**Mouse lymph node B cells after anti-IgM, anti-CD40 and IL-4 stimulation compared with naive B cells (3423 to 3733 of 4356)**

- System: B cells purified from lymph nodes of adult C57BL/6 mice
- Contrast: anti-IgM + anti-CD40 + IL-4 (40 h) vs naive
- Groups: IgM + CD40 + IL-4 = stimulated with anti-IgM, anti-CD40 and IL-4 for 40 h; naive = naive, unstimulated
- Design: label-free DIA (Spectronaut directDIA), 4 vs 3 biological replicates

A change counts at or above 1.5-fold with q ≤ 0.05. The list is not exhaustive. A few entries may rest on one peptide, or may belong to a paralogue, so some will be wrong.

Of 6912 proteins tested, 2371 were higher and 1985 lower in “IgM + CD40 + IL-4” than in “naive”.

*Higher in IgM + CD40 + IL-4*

| Gene | Protein id | Protein | Fold | Replicates agreeing |
| --- | --- | --- | --- | --- |
| Psmc1 | P62192 | 26S proteasome regulatory subunit 4 | 1.9× | 4/4 |
| Cog5 | Q8C0L8 | Conserved oligomeric Golgi complex subunit 5 | 1.9× | 4/4 |
| Abt1 | Q9QYL7 | Activator of basal transcription 1 | 1.9× | 4/4 |
| Tpt1 | P63028 | Translationally-controlled tumor protein | 1.9× | 4/4 |
| Ehmt1 | Q5DW34 | Histone-lysine N-methyltransferase EHMT1 | 1.9× | 4/4 |
| Huwe1 | Q7TMY8 | E3 ubiquitin-protein ligase HUWE1 | 1.9× | 4/4 |
| Ftl1 | P29391 | Ferritin light chain 1 | 1.9× | 4/4 |
| Mpc2 | Q9D023 | Mitochondrial pyruvate carrier 2 | 1.9× | 4/4 |
| Syncrip | Q7TMK9 | Heterogeneous nuclear ribonucleoprotein Q | 1.9× | 4/4 |
| Ttc1 | Q91Z38 | Tetratricopeptide repeat protein 1 | 1.9× | 4/4 |
| Atp5me | Q06185 | ATP synthase F(0) complex subunit e, mitochondrial | 1.9× | 4/4 |
| Ccdc25 | Q78PG9 | Coiled-coil domain-containing protein 25 | 1.9× | 4/4 |
| Cetn3 | O35648 | Centrin-3 | 1.9× | 4/4 |
| Egr3 | P43300 | Early growth response protein 3 | 1.9× | 4/4 |
| Ankzf1 | Q80UU1 | tRNA endonuclease ANKZF1 | 1.9× | 4/4 |
| Csnk2b | P67871 | Casein kinase II subunit beta | 1.9× | 4/4 |
| Eif2b2 | Q99LD9 | Translation initiation factor eIF2B subunit beta | 1.9× | 4/4 |
| Pfdn1 | Q9CWM4 | Prefoldin subunit 1 | 1.9× | 4/4 |
| Sumo2 | P61957 | Small ubiquitin-related modifier 2 | 1.9× | 4/4 |
| Dhx36 | Q8VHK9 | ATP-dependent DNA/RNA helicase DHX36 | 1.9× | 4/4 |
| Prdm15 | E9Q8T2 | PR domain zinc finger protein 15 | 1.9× | 4/4 |
| Ttc9c | Q810A3 | Tetratricopeptide repeat protein 9C | 1.9× | 4/4 |
| Hspa8 | P63017 | Heat shock cognate 71 kDa protein | 1.9× | 4/4 |
| Raf1 | Q99N57 | RAF proto-oncogene serine/threonine-protein kinase | 1.9× | 4/4 |
| Chchd1 | Q9CQA6 | Small ribosomal subunit protein mS37 | 1.9× | 4/4 |
| Ahctf1 | Q8CJF7 | Protein ELYS | 1.9× | 4/4 |
| Banf1 | O54962 | Barrier-to-autointegration factor | 1.9× | 4/4 |
| Ube2g1 | P62254 | Ubiquitin-conjugating enzyme E2 G1 | 1.9× | 4/4 |
| Emc4 | Q9CZX9 | ER membrane protein complex subunit 4 | 1.9× | 4/4 |
| Commd8 | Q9CZG3 | COMM domain-containing protein 8 | 1.9× | 4/4 |
| Rab27a | Q9ERI2 | Ras-related protein Rab-27A | 1.9× | 4/4 |
| Mrpl21 | Q9D1N9 | Large ribosomal subunit protein bL21m | 1.9× | 4/4 |
| Hikeshi | Q9DD02 | Protein Hikeshi | 1.9× | 4/4 |
| Gosr1 | O88630 | Golgi SNAP receptor complex member 1 | 1.9× | 4/4 |
| Atad2 | Q8CDM1 | ATPase family AAA domain-containing protein 2 | 1.9× | 4/4 |
| Fxr1 | Q61584 | RNA-binding protein FXR1 | 1.9× | 4/4 |
| Gbp2 | Q9Z0E6 | Guanylate-binding protein 2 | 1.9× | 4/4 |
| Mrpl49 | Q9CQ40 | Large ribosomal subunit protein mL49 | 1.9× | 4/4 |
| Nfatc1 | O88942 | Nuclear factor of activated T-cells, cytoplasmic 1 | 1.9× | 4/4 |
| Pcm1 | Q9R0L6 | Pericentriolar material 1 protein | 1.9× | 4/4 |
| Tnip1 | Q9WUU8 | TNFAIP3-interacting protein 1 | 1.9× | 4/4 |
| Cyp20a1 | Q8BKE6 | Cytochrome P450 20A1 | 1.9× | 4/4 |
| Usp38 | Q8BW70 | Ubiquitin carboxyl-terminal hydrolase 38 | 1.9× | 4/4 |
| Mrpl38 | Q8K2M0 | Large ribosomal subunit protein mL38 | 1.9× | 4/4 |
| Atp5f1d | Q9D3D9 | ATP synthase F(1) complex subunit delta, mitochondrial | 1.9× | 4/4 |
| Psmc2 | P46471 | 26S proteasome regulatory subunit 7 | 1.9× | 4/4 |
| Dph6 | Q9CQ28 | Diphthine--ammonia ligase | 1.9× | 4/4 |
| Tm9sf1 | Q9DBU0 | Transmembrane 9 superfamily member 1 | 1.9× | 4/4 |
| Chmp7 | Q8R1T1 | Charged multivesicular body protein 7 | 1.9× | 4/4 |
| Zpr1 | Q62384 | Zinc finger protein ZPR1 | 1.9× | 4/4 |
| Rrp1 | P56183 | Ribosomal RNA processing protein 1 homolog A | 1.9× | 4/4 |
| Nedd4 | P46935 | E3 ubiquitin-protein ligase NEDD4 | 1.9× | 4/4 |
| Serpinb6 | Q60854 | Serpin B6 | 1.9× | 4/4 |
| Ubac1 | Q8VDI7 | Ubiquitin-associated domain-containing protein 1 | 1.9× | 4/4 |
| Anapc5 | Q8BTZ4 | Anaphase-promoting complex subunit 5 | 1.9× | 4/4 |
| Rexo1 | Q7TT28 | RNA exonuclease 1 homolog | 1.9× | 4/4 |
| Nol9 | Q3TZX8 | Polynucleotide 5'-hydroxyl-kinase NOL9 | 1.9× | 4/4 |
| Ahsa1 | Q8BK64 | Activator of 90 kDa heat shock protein ATPase homolog 1 | 1.9× | 4/4 |
| Foxj3 | Q8BUR3 | Forkhead box protein J3 | 1.9× | 4/4 |
| Nsun5 | Q8K4F6 | 28S rRNA (cytosine-C(5))-methyltransferase | 1.9× | 4/4 |
| Mcmbp | Q8R3C0 | Mini-chromosome maintenance complex-binding protein | 1.9× | 4/4 |
| Pop7 | Q9DCH2 | Ribonuclease P protein subunit p20 | 1.9× | 4/4 |
| Eif6 | O55135 | Eukaryotic translation initiation factor 6 | 1.9× | 4/4 |
| Dcun1d5 | Q9CXV9 | DCN1-like protein 5 | 1.9× | 4/4 |
| Suv39h1 | O54864 | Histone-lysine N-methyltransferase SUV39H1 | 1.9× | 4/4 |
| Snrpg | P62309 | Small nuclear ribonucleoprotein G | 1.9× | 4/4 |
| Mtmr14 | Q8VEL2 | Phosphatidylinositol-3,5-bisphosphate 3-phosphatase MTMR14 | 1.9× | 4/4 |
| Fam118a | Q91YN1 | Protein FAM118A | 1.9× | 4/4 |
| Mrps14 | Q9CR88 | Small ribosomal subunit protein uS14m | 1.9× | 4/4 |
| Prkar2a | P12367 | cAMP-dependent protein kinase type II-alpha regulatory subunit | 1.9× | 4/4 |
| Hnrnpa1 | P49312 | Heterogeneous nuclear ribonucleoprotein A1 | 1.9× | 4/4 |
| Sh3bp5 | Q9Z131 | SH3 domain-binding protein 5 | 1.9× | 4/4 |
| Rps27l | Q6ZWY3 | Small ribosomal subunit protein eS27-like | 1.9× | 4/4 |
| Pfdn2 | O70591 | Prefoldin subunit 2 | 1.9× | 4/4 |
| Slc25a32 | Q8BMG8 | Solute carrier family 25 member 32 | 1.9× | 4/4 |
| Mrpl43 | Q99N89 | Large ribosomal subunit protein mL43 | 1.9× | 4/4 |
| Mettl1 | Q9Z120 | tRNA (guanine-N(7)-)-methyltransferase | 1.9× | 4/4 |
| Nup88 | Q8CEC0 | Nuclear pore complex protein Nup88 | 1.9× | 4/4 |
| Rbm34 | Q8C5L7 | RNA-binding protein 34 | 1.9× | 4/4 |
| Agap3 | Q8VHH5 | Arf-GAP with GTPase, ANK repeat and PH domain-containing protein 3 | 1.9× | 4/4 |
| Foxred1 | Q3TQB2 | FAD-dependent oxidoreductase domain-containing protein 1 | 1.9× | 4/4 |
| Casp7 | P97864 | Caspase-7 | 1.9× | 4/4 |
| Ankle2 | Q6P1H6 | Ankyrin repeat and LEM domain-containing protein 2 | 1.8× | 4/4 |
| Cdan1 | Q8CC12 | Codanin-1 | 1.8× | 4/4 |
| Eef1d | P57776 | Elongation factor 1-delta | 1.8× | 4/4 |
| Ergic2 | Q9CR89 | Endoplasmic reticulum-Golgi intermediate compartment protein 2 | 1.8× | 4/4 |
| Ptpn18 | Q61152 | Tyrosine-protein phosphatase non-receptor type 18 | 1.8× | 4/4 |
| Qtrt1 | Q9JMA2 | Queuine tRNA-ribosyltransferase catalytic subunit 1 | 1.8× | 4/4 |
| Pnpla8 | Q8K1N1 | Calcium-independent phospholipase A2-gamma | 1.8× | 4/4 |
| Ppfia1 | B2RXQ2 | B2Ppfia1 protein | 1.8× | 4/4 |
| Vma22 | Q8VE99 | Vacuolar ATPase assembly protein VMA22 | 1.8× | 4/4 |
| Mrps27 | Q8BK72 | Small ribosomal subunit protein mS27 | 1.8× | 4/4 |
| Naglu | O54752 | Naglu | 1.8× | 4/4 |
| Exoc6b | A6H5Z3 | Exocyst complex component 6B | 1.8× | 3/3 |
| Tmco6 | Q8BQX5 | Transmembrane and coiled-coil domain-containing protein 6 | 1.8× | 4/4 |
| Rbm38 | Q62176 | RNA-binding protein 38 | 1.8× | 4/4 |
| Tmem33 | Q9CR67 | Transmembrane protein 33 | 1.8× | 4/4 |
| Ppp1r35 | Q9D8C8 | Protein phosphatase 1 regulatory subunit 35 | 1.8× | 4/4 |
| Anapc4 | Q91W96 | Anaphase-promoting complex subunit 4 | 1.8× | 4/4 |
| Ly6e | Q64253 | Lymphocyte antigen 6E | 1.8× | 4/4 |
| Svil | Q8K4L3 | Supervillin | 1.8× | 4/4 |
| Tomm40 | Q9QYA2 | Mitochondrial import receptor subunit TOM40 homolog | 1.8× | 4/4 |
| Nup205 | B9EJ54 | B9Nucleoporin 205 | 1.8× | 4/4 |
| Ppp5c | Q60676 | Serine/threonine-protein phosphatase 5 | 1.8× | 4/4 |
| Nemf | Q8CCP0 | Ribosome quality control complex subunit NEMF | 1.8× | 4/4 |
| Zfp2 | P08043 | Zinc finger protein ZFP2 | 1.8× | 4/4 |
| Pnpla6 | Q3TRM4 | Patatin-like phospholipase domain-containing protein 6 | 1.8× | 4/4 |
| Ak2 | Q9WTP6 | Adenylate kinase 2, mitochondrial | 1.8× | 4/4 |
| Gpi | P06745 | Glucose-6-phosphate isomerase | 1.8× | 4/4 |
| Sec61a2 | Q9JLR1 | Protein transport protein Sec61 subunit alpha isoform 2 | 1.8× | 4/4 |
| Gstt2 | Q61133 | Glutathione S-transferase theta-2 | 1.8× | 4/4 |
| Wiz | O88286 | Protein Wiz | 1.8× | 4/4 |
| Lamp2 | P17047 | Lysosome-associated membrane glycoprotein 2 | 1.8× | 4/4 |
| Cfdp1 | O88271 | Craniofacial development protein 1 | 1.8× | 4/4 |
| Nln | Q91YP2 | Neurolysin, mitochondrial | 1.8× | 4/4 |
| Ddx50 | Q99MJ9 | ATP-dependent RNA helicase DDX50 | 1.8× | 4/4 |
| Eif4g2 | Q62448 | Eukaryotic translation initiation factor 4 gamma 2 | 1.8× | 4/4 |
| Tent4b | Q68ED3 | Terminal nucleotidyltransferase 4B | 1.8× | 4/4 |
| Ola1 | Q9CZ30 | Obg-like ATPase 1 | 1.8× | 4/4 |
| Mrps21 | P58059 | Small ribosomal subunit protein bS21m | 1.8× | 4/4 |
| Gm2a | Q60648 | Ganglioside GM2 activator | 1.8× | 4/4 |
| Nle1 | Q8VEJ4 | Notchless protein homolog 1 | 1.8× | 4/4 |
| Adam10 | O35598 | Disintegrin and metalloproteinase domain-containing protein 10 | 1.8× | 4/4 |
| Apobec3 | Q99J72 | DNA dC->dU-editing enzyme APOBEC-3 | 1.8× | 4/4 |
| Grpel1 | Q99LP6 | GrpE protein homolog 1, mitochondrial | 1.8× | 4/4 |
| Tars2 | Q3UQ84 | Threonine--tRNA ligase, mitochondrial | 1.8× | 4/4 |
| Otud4 | B2RRE7 | OTU domain-containing protein 4 | 1.8× | 4/4 |
| Gtf2h2 | Q9JIB4 | General transcription factor IIH subunit 2 | 1.8× | 4/4 |
| Uxt | Q9WTZ0 | Protein UXT | 1.8× | 4/4 |
| Efl1 | Q8C0D5 | Elongation factor-like GTPase 1 | 1.8× | 4/4 |
| Map7d1 | A2AJI0 | MAP7 domain-containing protein 1 | 1.8× | 4/4 |
| Phf10 | Q9D8M7 | PHD finger protein 10 | 1.8× | 4/4 |
| Haus6 | Q6NV99 | Q6HAUS augmin-like complex, subunit 6 | 1.8× | 4/4 |
| Ogt | Q8CGY8 | UDP-N-acetylglucosamine--peptide N-acetylglucosaminyltransferase 110 kDa subunit | 1.8× | 4/4 |
| Afg2b | A0A7N9VSG0 | ATPase family gene 2 protein homolog B | 1.8× | 4/4 |
| Plp2 | Q9R1Q7 | Proteolipid protein 2 | 1.8× | 4/4 |
| Zfp91 | Q62511 | E3 ubiquitin-protein ligase ZFP91 | 1.8× | 4/4 |
| Btaf1 | E9QAE3 | E9B-TFIID TATA-box binding protein associated factor 1 | 1.8× | 4/4 |
| Pole3 | Q9JKP7 | DNA polymerase epsilon subunit 3 | 1.8× | 4/4 |
| Vamp8 | O70404 | Vesicle-associated membrane protein 8 | 1.8× | 4/4 |
| Als2 | Q920R0 | Alsin | 1.8× | 4/4 |
| Lpp | Q8BFW7 | Lipoma-preferred partner homolog | 1.8× | 4/4 |
| Rexo4 | Q6PAQ4 | RNA exonuclease 4 | 1.8× | 4/4 |
| Plekha2 | Q9ERS5 | Pleckstrin homology domain-containing family A member 2 | 1.8× | 4/4 |
| Rfc1 | P35601 | Replication factor C subunit 1 | 1.8× | 4/4 |
| Nopchap1 | Q9CX66 | NOP protein chaperone 1 | 1.8× | 4/4 |
| Dph2 | Q9CR25 | 2-(3-amino-3-carboxypropyl)histidine synthase subunit 2 | 1.8× | 4/4 |
| Trub1 | Q8C0D0 | Pseudouridylate synthase TRUB1 | 1.8× | 4/4 |
| Nup93 | Q8BJ71 | Nuclear pore complex protein Nup93 | 1.8× | 4/4 |
| Rnf34 | Q99KR6 | E3 ubiquitin-protein ligase RNF34 | 1.8× | 4/4 |
| Lsm1 | Q8VC85 | U6 snRNA-associated Sm-like protein LSm1 | 1.8× | 4/4 |
| Elp3 | Q9CZX0 | Elongator complex protein 3 | 1.8× | 4/4 |
| Capn7 | Q9R1S8 | Calpain-7 | 1.8× | 4/4 |
| Cab39 | Q06138 | Calcium-binding protein 39 | 1.8× | 4/4 |
| Jpt2 | Q6PGH2 | Jupiter microtubule associated homolog 2 | 1.8× | 4/4 |
| Rrp9 | Q91WM3 | U3 small nucleolar RNA-interacting protein 2 | 1.8× | 4/4 |

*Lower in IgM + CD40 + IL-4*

| Symbol | Accession | Description | Fold | Replicates agreeing |
| --- | --- | --- | --- | --- |
| Tor3a | Q9ER38 | Torsin-3A | 1.8× | 4/4 |
| Capn2 | O08529 | Calpain-2 catalytic subunit | 1.8× | 4/4 |
| Micall1 | Q8BGT6 | MICAL-like protein 1 | 1.8× | 4/4 |
| Vps72 | Q62481 | Vacuolar protein sorting-associated protein 72 homolog | 1.8× | 4/4 |
| Tbl1xr1 | Q8BHJ5 | F-box-like/WD repeat-containing protein TBL1XR1 | 1.8× | 4/4 |
| Ddx39b | Q9Z1N5 | Spliceosome RNA helicase Ddx39b | 1.8× | 4/4 |
| Dusp3 | Q9D7X3 | Dual specificity protein phosphatase 3 | 1.8× | 4/4 |
| Pgs1 | Q8BHF7 | CDP-diacylglycerol--glycerol-3-phosphate 3-phosphatidyltransferase, mitochondrial | 1.8× | 4/4 |
| Esco1 | Q69Z69 | N-acetyltransferase ESCO1 | 1.8× | 4/4 |
| Zfyve1 | Q810J8 | Zinc finger FYVE domain-containing protein 1 | 1.8× | 4/4 |
| Chst3 | O88199 | Carbohydrate sulfotransferase 3 | 1.8× | 4/4 |
| Prkcd | P28867 | Protein kinase C delta type | 1.8× | 4/4 |
| Phf12 | Q5SPL2 | PHD finger protein 12 | 1.8× | 4/4 |
| Elk4 | P41158 | ETS domain-containing protein Elk-4 | 1.8× | 4/4 |
| Sigirr | Q9JLZ8 | Single Ig IL-1-related receptor | 1.8× | 4/4 |
| Tmem109 | Q3UBX0 | Voltage-gated monoatomic cation channel TMEM109 | 1.8× | 4/4 |
| Fyn | P39688 | Tyrosine-protein kinase Fyn | 1.8× | 4/4 |
| Vps11 | Q91W86 | Vacuolar protein sorting-associated protein 11 homolog | 1.8× | 4/4 |
| Bicra | F8VPZ9 | BRD4-interacting chromatin-remodeling complex-associated protein | 1.8× | 4/4 |
| Idh2 | P54071 | Isocitrate dehydrogenase [NADP], mitochondrial | 1.8× | 4/4 |
| Ptprc | P06800 | Receptor-type tyrosine-protein phosphatase C | 1.8× | 4/4 |
| Wipi2 | Q80W47 | WD repeat domain phosphoinositide-interacting protein 2 | 1.8× | 4/4 |
| Gnai2 | P08752 | Guanine nucleotide-binding protein G(i) subunit alpha-2 | 1.8× | 4/4 |
| Coro1c | Q9WUM4 | Coronin-1C | 1.8× | 4/4 |
| Pnpla2 | Q8BJ56 | Patatin-like phospholipase domain-containing protein 2 | 1.8× | 4/4 |
| Znf787 | Q8BIF9 | Zinc finger protein 787 | 1.8× | 4/4 |
| Akr1b10 | G5E895 | G5Aldo-keto reductase family 1, member B10 (aldose reductase) | 1.8× | 4/4 |
| Smarce1 | O54941 | SWI/SNF-related matrix-associated actin-dependent regulator of chromatin subfamily E member 1 | 1.8× | 4/4 |
| Dusp22 | Q99N11 | Dual specificity protein phosphatase 22 | 1.8× | 4/4 |
| Leng8 | Q8CBY3 | Leukocyte receptor cluster member 8 homolog | 1.8× | 4/4 |
| Wrap53 | Q8VC51 | Telomerase Cajal body protein 1 | 1.8× | 4/4 |
| Sp3 | O70494 | Transcription factor Sp3 | 1.8× | 4/4 |
| Spcs3 | Q6ZWQ7 | Signal peptidase complex subunit 3 | 1.8× | 4/4 |
| Vav1 | P27870 | Proto-oncogene vav | 1.8× | 4/4 |
| Ttc14 | Q9CSP9 | Tetratricopeptide repeat protein 14 | 1.8× | 4/4 |
| Ly86 | O88188 | Lymphocyte antigen 86 | 1.8× | 4/4 |
| Gtf3c1 | Q8K284 | General transcription factor 3C polypeptide 1 | 1.8× | 4/4 |
| Acsm5 | Q8BGA8 | Acyl-coenzyme A synthetase ACSM5, mitochondrial | 1.8× | 4/4 |
| Atp1a4 | Q9WV27 | Sodium/potassium-transporting ATPase subunit alpha-4 | 1.8× | 4/4 |
| Akna | Q80VW7 | Microtubule organization protein AKNA | 1.8× | 4/4 |
| Lrrfip2 | Q91WK0 | Leucine-rich repeat flightless-interacting protein 2 | 1.8× | 4/4 |
| Trappc11 | B2RXC1 | Trafficking protein particle complex subunit 11 | 1.8× | 4/4 |
| P01654 | P01654 | Ig kappa chain V-III region PC 2880/PC 1229 | 1.8× | 4/4 |
| Ptpn7 | Q8BUM3 | Tyrosine-protein phosphatase non-receptor type 7 | 1.8× | 4/4 |
| Crtc1 | Q68ED7 | CREB-regulated transcription coactivator 1 | 1.8× | 4/4 |
| Sypl1 | O09117 | Synaptophysin-like protein 1 | 1.8× | 4/4 |
| Uros | P51163 | Uroporphyrinogen-III synthase | 1.8× | 4/4 |
| Ate1 | Q9Z2A5 | Arginyl-tRNA--protein transferase 1 | 1.8× | 4/4 |
| Tmem230 | Q8CIB6 | Transmembrane protein 230 | 1.8× | 4/4 |
| Arb2a | Q3TNH5 | Cotranscriptional regulator ARB2A | 1.8× | 4/4 |
| Upf2 | A2AT37 | Regulator of nonsense transcripts 2 | 1.8× | 4/4 |
| Pik3ap1 | Q9EQ32 | Phosphoinositide 3-kinase adapter protein 1 | 1.8× | 4/4 |
| Hsd17b8 | P50171 | (3R)-3-hydroxyacyl-CoA dehydrogenase | 1.8× | 4/4 |
| Hmgn5 | Q9JL35 | High mobility group nucleosome-binding domain-containing protein 5 | 1.8× | 4/4 |
| Vps35l | Q8BWQ6 | VPS35 endosomal protein-sorting factor-like | 1.8× | 4/4 |
| Hmox2 | O70252 | Heme oxygenase 2 | 1.8× | 4/4 |
| Rab5c | P35278 | Ras-related protein Rab-5C | 1.8× | 4/4 |
| Fgfr1op2 | Q9CRA9 | FGFR1 oncogene partner 2 homolog | 1.8× | 4/4 |
| Fam98c | E9PYD1 | E9Family with sequence similarity 98, member C | 1.8× | 4/4 |
| Babam2 | Q8K3W0 | BRISC and BRCA1-A complex member 2 | 1.8× | 4/4 |
| Nsmce4a | G3XA30 | G3Non-structural maintenance of chromosomes element 4 | 1.8× | 4/4 |
| Rcc2 | Q8BK67 | Protein RCC2 | 1.8× | 4/4 |
| Gtf3c4 | Q8BMQ2 | General transcription factor 3C polypeptide 4 | 1.8× | 4/4 |
| Uvrag | Q8K245 | UV radiation resistance-associated protein | 1.8× | 4/4 |
| Wwp2 | Q9DBH0 | NEDD4-like E3 ubiquitin-protein ligase WWP2 | 1.8× | 4/4 |
| Aspscr1 | Q8VBT9 | Tether containing UBX domain for GLUT4 | 1.8× | 4/4 |
| Mtnd4 | P03911 | NADH-ubiquinone oxidoreductase chain 4 | 1.8× | 4/4 |
| Adprh | P54923 | ADP-ribosylhydrolase ARH1 | 1.8× | 4/4 |
| Atp5if1 | O35143 | ATPase inhibitor, mitochondrial | 1.8× | 4/4 |
| Snap29 | Q9ERB0 | Synaptosomal-associated protein 29 | 1.8× | 4/4 |
| Trim24 | Q64127 | Transcription intermediary factor 1-alpha | 1.8× | 4/4 |
| Rfxap | Q8VCG9 | Regulatory factor X-associated protein | 1.8× | 4/4 |
| Sap130 | Q8BIH0 | Histone deacetylase complex subunit SAP130 | 1.8× | 4/4 |
| Nipsnap3b | Q9CQE1 | Protein NipSnap homolog 3B | 1.8× | 4/4 |
| Q6PIU9 | Q6PIU9 | Uncharacterized protein FLJ45252 homolog | 1.8× | 4/4 |
| Kat8 | Q9D1P2 | Histone acetyltransferase KAT8 | 1.8× | 4/4 |
| Nit2 | Q9JHW2 | Omega-amidase NIT2 | 1.8× | 4/4 |
| Sidt2 | Q8CIF6 | SID1 transmembrane family member 2 | 1.8× | 4/4 |
| Rpp14 | Q9CQH8 | Ribonuclease P protein subunit p14 | 1.8× | 4/4 |
| Wdr11 | Q8K1X1 | WD repeat-containing protein 11 | 1.8× | 4/4 |
| Fkbp15 | Q6P9Q6 | FK506-binding protein 15 | 1.7× | 4/4 |
| Limk2 | O54785 | LIM domain kinase 2 | 1.7× | 4/4 |
| Nek9 | Q8K1R7 | Serine/threonine-protein kinase Nek9 | 1.7× | 4/4 |
| Sbf1 | Q6ZPE2 | Myotubularin-related protein 5 | 1.7× | 4/4 |
| Adpgk | Q8VDL4 | ADP-dependent glucokinase | 1.7× | 4/4 |
| Hibch | Q8QZS1 | 3-hydroxyisobutyryl-CoA hydrolase, mitochondrial | 1.7× | 4/4 |
| Kpna1 | Q60960 | Importin subunit alpha-5 | 1.7× | 4/4 |
| Ndufa13 | Q9ERS2 | NADH dehydrogenase [ubiquinone] 1 alpha subcomplex subunit 13 | 1.7× | 4/4 |
| H2bc26/H2bu2 | Q8CGP0 | Histone H2B type 3-B | 1.7× | 2/2 |
| Rela | Q04207 | Transcription factor p65 | 1.7× | 4/4 |
| Tsc2 | Q61037 | Tuberin | 1.7× | 4/4 |
| P01723 | P01723 | Ig lambda-1 chain V region | 1.7× | 4/4 |
| Atp11c | Q9QZW0 | Phospholipid-transporting ATPase 11C | 1.7× | 4/4 |
| Sgpl1 | Q8R0X7 | Sphingosine-1-phosphate lyase 1 | 1.7× | 4/4 |
| Ube2v2 | Q9D2M8 | Ubiquitin-conjugating enzyme E2 variant 2 | 1.7× | 4/4 |
| Cdk13 | Q69ZA1 | Cyclin-dependent kinase 13 | 1.7× | 4/4 |
| Erbin | Q80TH2 | Erbin | 1.7× | 4/4 |
| rp9 | P97762 | Retinitis pigmentosa 9 protein homolog | 1.7× | 4/4 |
| Brd3 | Q8K2F0 | Bromodomain-containing protein 3 | 1.7× | 4/4 |
| Oard1 | Q8R5F3 | ADP-ribose glycohydrolase OARD1 | 1.7× | 4/4 |
| Tfeb | Q9R210 | Transcription factor EB | 1.7× | 4/4 |
| Slc35a3 | Q8R1T4 | UDP-N-acetylglucosamine transporter | 1.7× | 4/4 |
| Pdhb | Q9D051 | Pyruvate dehydrogenase E1 component subunit beta, mitochondrial | 1.7× | 4/4 |
| Mtarc2 | Q922Q1 | Mitochondrial amidoxime reducing component 2 | 1.7× | 4/4 |
| Cyb5r1 | Q9DB73 | NADH-cytochrome b5 reductase 1 | 1.7× | 4/4 |
| Fundc1 | Q9DB70 | FUN14 domain-containing protein 1 | 1.7× | 4/4 |
| Eci2 | Q9WUR2 | Enoyl-CoA delta isomerase 2 | 1.7× | 4/4 |
| Pik3c3 | Q6PF93 | Phosphatidylinositol 3-kinase catalytic subunit type 3 | 1.7× | 4/4 |
| Mitd1 | Q8VDV8 | MIT domain-containing protein 1 | 1.7× | 4/4 |
| Ash2l | Q91X20 | Set1/Ash2 histone methyltransferase complex subunit ASH2 | 1.7× | 4/4 |
| Casp8 | O89110 | Caspase-8 | 1.7× | 4/4 |
| Chuk | Q60680 | Inhibitor of nuclear factor kappa-B kinase subunit alpha | 1.7× | 4/4 |
| Taf1 | Q80UV9 | Transcription initiation factor TFIID subunit 1 | 1.7× | 4/4 |
| Anks1a | P59672 | Ankyrin repeat and SAM domain-containing protein 1A | 1.7× | 4/4 |
| Arhgef7 | Q9ES28 | Rho guanine nucleotide exchange factor 7 | 1.7× | 4/4 |
| Slc12a9 | Q99MR3 | Solute carrier family 12 member 9 | 1.7× | 4/4 |
| Nckap1l | Q8K1X4 | Nck-associated protein 1-like | 1.7× | 4/4 |
| Q80WR5 | Q80WR5 | UPF0688 protein C1orf174 homolog | 1.7× | 4/4 |
| Psip1 | Q99JF8 | PC4 and SFRS1-interacting protein | 1.7× | 4/4 |
| Mllt6 | Q8VHB4 | MLLT6 | 1.7× | 4/4 |
| Gsdmd | Q9D8T2 | Gasdermin-D | 1.7× | 4/4 |
| Sarnp | Q9D1J3 | SAP domain-containing ribonucleoprotein | 1.7× | 4/4 |
| Ndufs5 | Q99LY9 | NADH dehydrogenase [ubiquinone] iron-sulfur protein 5 | 1.7× | 4/4 |
| Ctbp1 | O88712 | C-terminal-binding protein 1 | 1.7× | 4/4 |
| Ap3s2 | Q8BSZ2 | AP-3 complex subunit sigma-2 | 1.7× | 4/4 |
| Nfatc2 | Q60591 | Nuclear factor of activated T-cells, cytoplasmic 2 | 1.7× | 4/4 |
| Opa1 | P58281 | Dynamin-like GTPase OPA1, mitochondrial | 1.7× | 4/4 |
| Scrn2 | Q8VCA8 | Secernin-2 | 1.7× | 4/4 |
| Recql | Q9Z129 | ATP-dependent DNA helicase Q1 | 1.7× | 4/4 |
| Spcs1 | Q9D958 | Signal peptidase complex subunit 1 | 1.7× | 4/4 |
| Stat2 | Q9WVL2 | Signal transducer and activator of transcription 2 | 1.7× | 4/4 |
| Brd4 | Q9ESU6 | Bromodomain-containing protein 4 | 1.7× | 4/4 |
| Sart3 | Q9JLI8 | Spliceosome associated factor 3, U4/U6 recycling protein | 1.7× | 4/4 |
| Dbt | P53395 | Lipoamide acyltransferase component of branched-chain alpha-keto acid dehydrogenase complex, mitochondrial | 1.7× | 4/4 |
| Chm | Q9QXG2 | Rab proteins geranylgeranyltransferase component A 1 | 1.7× | 4/4 |
| Nit1 | Q8VDK1 | Deaminated glutathione amidase | 1.7× | 4/4 |
| Tcof1 | O08784 | Treacle protein | 1.7× | 4/4 |
| Ppp3cc | P48455 | Serine/threonine-protein phosphatase 2B catalytic subunit gamma isoform | 1.7× | 4/4 |
| Pten | O08586 | Phosphatidylinositol 3,4,5-trisphosphate 3-phosphatase and dual-specificity protein phosphatase PTEN | 1.7× | 4/4 |
| Rbsn | Q80Y56 | Rabenosyn-5 | 1.7× | 4/4 |
| Pura | P42669 | Transcriptional activator protein Pur-alpha | 1.7× | 4/4 |
| Ccar1 | Q8CH18 | Cell division cycle and apoptosis regulator protein 1 | 1.7× | 4/4 |
| Tcirg1 | Q91W06 | Q91V-type proton ATPase subunit a | 1.7× | 4/4 |
| Rdh13 | Q8CEE7 | Retinol dehydrogenase 13 | 1.7× | 4/4 |
| Rab33b | O35963 | Ras-related protein Rab-33B | 1.7× | 4/4 |
| Nudt14 | Q9D142 | Uridine diphosphate glucose pyrophosphatase NUDT14 | 1.7× | 4/4 |
| Smc5 | Q8CG46 | Structural maintenance of chromosomes protein 5 | 1.7× | 4/4 |
| Plekhf2 | Q91WB4 | Pleckstrin homology domain-containing family F member 2 | 1.7× | 4/4 |
| Isg15 | Q64339 | Ubiquitin-like protein ISG15 | 1.7× | 4/4 |
| Pccb | Q99MN9 | Propionyl-CoA carboxylase beta chain, mitochondrial | 1.7× | 4/4 |
| Ppp2r5c | Q60996 | Serine/threonine-protein phosphatase 2A 56 kDa regulatory subunit gamma isoform | 1.7× | 4/4 |
| Vamp2 | P63044 | Vesicle-associated membrane protein 2 | 1.7× | 4/4 |
| Dcun1d1 | Q9QZ73 | DCN1-like protein 1 | 1.7× | 4/4 |
| Zcrb1 | Q9CZ96 | Zinc finger CCHC-type and RNA-binding motif-containing protein 1 | 1.7× | 4/4 |
| Ctsa | P16675 | Lysosomal protective protein | 1.7× | 4/4 |